MYL2, Myosin regulatory light chain 2, ventricular/cardiac muscle isoform in Homo sapiens

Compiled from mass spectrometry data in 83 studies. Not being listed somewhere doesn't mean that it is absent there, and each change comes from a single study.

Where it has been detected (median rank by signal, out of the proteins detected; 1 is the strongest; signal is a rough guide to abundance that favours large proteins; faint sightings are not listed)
• interventricular septum: no. 4 of 5400 (1 study)
• heart left ventricle: no. 7 of 3100 (5 studies, 2 to 13)
• left ventricle: no. 9 of 5000 (5 studies, 2 to 47)
• cardiac organoids: no. 12 of 5200 (2 studies, 3 to 20)
• heart: no. 9 of 2800 (5 studies, 4 to 29)
• type 1 skeletal muscle fibers: no. 8 of 1900 (1 study)
• soleus muscle: no. 13 of 4700 (2 studies, 4 to 22)
• skeletal muscle: no. 17 of 2100 (17 studies, middle half 12 to 23)
• muscle-tendon tissue: no. 21 of 3000 (1 study)
• myocardium: no. 22 of 2800 (1 study)
• iPSC-derived cardiomyocytes: no. 33 of 6000 (7 studies, 5 to 6200)
• left atrium: no. 36 of 5300 (1 study)
• skeletal muscle fibers: no. 31 of 2200 (7 studies, 9 to 45)
• anus: no. 38 of 2600 (1 study)
• left ventricle myocardium: no. 68 of 2700 (3 studies, 9 to 210)
• right atrial appendage: no. 120 of 3900 (1 study)
• stem cell-derived cardiomyocyte aggregates: no. 130 of 4000 (1 study)
• right atrium: no. 160 of 5200 (2 studies, 120 to 190)
• type 2 skeletal muscle fibers: no. 95 of 1900 (1 study)
• cardiac microtissue: no. 130 of 3300 (1 study)
• right ventricle myocardium: no. 260 of 2600 (1 study)
• skeletal muscle interstitial fluid: no. 140 of 380 (1 study)
• mitral valve: no. 310 of 1900 (2 studies, 290 to 330)
• outer annulus fibrosus: no. 310 of 1500 (1 study)
• palmar fascia: no. 100 of 160 (1 study)
• NP/inner annulus fibrosus: no. 260 of 990 (1 study)
• inner annulus fibrosus: no. 390 of 970 (1 study)
• sural nerve: no. 400 of 920 (1 study)
• myotubes: no. 780 of 2500 (1 study)
• oral squamous cell carcinoma: no. 1100 of 4600 (1 study)
• nucleus pulposus: no. 470 of 830 (1 study)
• coronary artery: no. 530 of 880 (1 study)
• iPSC-derived cardioids: no. 1300 of 4600 (1 study)
• skull bone marrow: no. 1300 of 4300 (1 study)
• visceral adipose tissue: no. 1000 of 2500 (1 study)
• skull: no. 1600 of 5100 (1 study)
• head and neck squamous cell carcinoma tumor: no. 2300 of 9200 (1 study)
• VL-17A cells: no. 1900 of 6100 (1 study)
• oral squamous cell carcinoma tissue: no. 1000 of 1700 (1 study)
• pelvis: no. 2300 of 5400 (1 study)
• PANC-1 cells: no. 3300 of 8400 (1 study)
• pelvis bone marrow: no. 3400 of 5500 (1 study)
• breast tumor: no. 4700 of 6700 (1 study)
• PSN1 cells: no. 5800 of 8900 (1 study)

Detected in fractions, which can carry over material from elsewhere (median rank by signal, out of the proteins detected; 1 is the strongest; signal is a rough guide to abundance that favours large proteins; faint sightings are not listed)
• skeletal muscle, mitochondria-enriched fraction: no. 15 of 1100 (1 study)
• iPSC-derived cardiomyocytes, culture medium: no. 170 of 1500 (1 study)
• MRC-5 cells, extracellular vesicles: no. 190 of 830 (1 study)

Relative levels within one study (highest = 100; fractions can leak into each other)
• left ventricle 100, left atrium 37, right atrium 8

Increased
• human iPSC-derived cardiomyocytes | day 60 vs day 5 of maturation, wild type | 250x (n=3)
• human iPSC-derived cardiomyocytes | day 60 vs day 5 of maturation, cTnC D65A mutant | 19x (n=3)
• primary human myotubes differentiated in culture from skeletal muscle myoblasts in serum-free medium | IGF1 supplementation vs none, day 5 of differentiation | 12x (n=4)
• primary human myotubes differentiated in culture from skeletal muscle myoblasts in serum-free medium | IGF1 supplementation vs none, day 7 of differentiation | 6.1x (n=4)
• primary human myotubes differentiated in culture from skeletal muscle myoblasts in serum-free medium | IGF1 supplementation vs none, day 8 of differentiation | 5.4x (n=4)
• primary human myotubes differentiated in culture from skeletal muscle myoblasts in serum-free medium | IGF1 supplementation vs none, day 9 of differentiation | 7.2x (n=4); this study has 3 more such comparisons
• human ReNcell neural stem cells differentiated into neurons | day 18 vs day 0 of neuronal induction, 3D culture | 1.8x (n=2)

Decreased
• human ReNcell neural stem cells differentiated into neurons | day 3 vs day 0 of neuronal induction, 2D culture | 5.6x (n=2)
• human ReNcell neural stem cells differentiated into neurons | day 8 vs day 0 of neuronal induction, 2D culture | 3.3x (n=2)

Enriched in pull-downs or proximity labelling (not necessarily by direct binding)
• anti-TBC1D4 immunoprecipitates from human skeletal muscle | anti-TBC1D4 pull-down (basal) vs control IgG | 3.6x (n=4)
• anti-TBC1D4 immunoprecipitates from human skeletal muscle | anti-TBC1D4 pull-down (insulin-stimulated) vs control IgG | 3.6x (n=4)

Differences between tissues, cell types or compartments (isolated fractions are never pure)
• human heart tissue biopsies from patients undergoing mitral valve surgery | left atrium vs left ventricle | 2.7x lower (n=3)
• human heart tissue biopsies from patients undergoing mitral valve surgery | right atrium vs left atrium | 4.9x lower (n=3)
• Homo sapiens skeletal muscle | type II vs type I fibers, before training | 24x lower (n=12)
• Homo sapiens skeletal muscle | type II vs type I fibers, before training | 13x lower (n=12)
• Homo sapiens skeletal muscle fibers | fast-twitch vs slow-twitch fibers, before training | 30x lower (n=5)
• Homo sapiens | skull vs vertebra | 4.3x higher (n=15)
• Homo sapiens | type 2 vs type 1 fibres, before training | 12x lower (n=5)

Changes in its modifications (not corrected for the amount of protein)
• S15 phosphorylation (P10916): human cardiac organoids derived from pluripotent stem cells in culture | nifedipine vs DMSO control | 4x lower (n=4)
• S19 phosphorylation (P10916): human cardiac organoids derived from pluripotent stem cells in culture | nifedipine vs DMSO control | 20x higher (n=4)